CTNNB1 – Catenin beta-1, Bos taurus

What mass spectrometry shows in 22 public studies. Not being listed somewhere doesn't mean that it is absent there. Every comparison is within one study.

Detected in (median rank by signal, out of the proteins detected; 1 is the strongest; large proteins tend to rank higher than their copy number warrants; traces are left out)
• arcuate nucleus [no. 160 of 4300 (1 study)]
• rumen epithelium [no. 150 of 3000 (1 study)]
• kidney [no. 430 of 5200 (1 study)]
• MDBK cells [no. 390 of 3100 (1 study)]
• MDBK cells (Bos taurus with Caprine alphaherpesvirus 1) [no. 390 of 3100 (1 study)]
• anterior pituitary [no. 520 of 3800 (1 study)]
• 4-6 cell embryo [no. 350 of 1600 (1 study)]
• submandibular gland [no. 510 of 3100 (1 study)]
• embryo [no. 380 of 1700 (1 study)]
• blastocyst [no. 470 of 2200 (2 studies, 280 to 650)]
• granulosa cells [no. 650 of 4100 (1 study)]
• myoblasts [no. 740 of 4800 (1 study)]
• cerebral cortex [no. 420 of 1200 (1 study)]
• 8-12 cell embryo [no. 510 of 1600 (1 study)]
• endometrial epithelial cells [no. 590 of 1700 (1 study)]
• oocytes [no. 430 of 840 (1 study)]
• testis [no. 1200 of 4400 (1 study)]
• corpus luteum [no. 950 of 1700 (1 study)]
• cumulus cells [no. 1100 of 2100 (1 study)]

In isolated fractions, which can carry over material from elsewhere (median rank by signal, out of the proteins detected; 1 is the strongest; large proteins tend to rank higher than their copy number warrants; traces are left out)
• lens cortex, insoluble fraction [no. 42 of 1200 (1 study)]
• rod outer segments, membranes [no. 350 of 2900 (1 study)]
• uterine fluid, extracellular vesicles [no. 340 of 2100 (1 study)]
• heart, mitochondria [no. 880 of 3500 (1 study)]

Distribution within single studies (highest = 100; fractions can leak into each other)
• oviduct decellularized extracellular matrix 100, endometrium decellularized extracellular matrix 92, ovarian cortex decellularized extracellular matrix 58, ovarian medulla decellularized extracellular matrix 43

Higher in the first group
• conventional differentiation medium vs undifferentiated myoblasts in myoblast medium, in primary bovine myoblast lines derived from skeletal muscle and expanded in culture: 2.2x (n=2)

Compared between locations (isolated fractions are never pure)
• outer cortex region 1 vs outer cortex region 2, in insoluble fraction of lens cortex fiber cells from bovine lenses: 1.5x lower (n=4)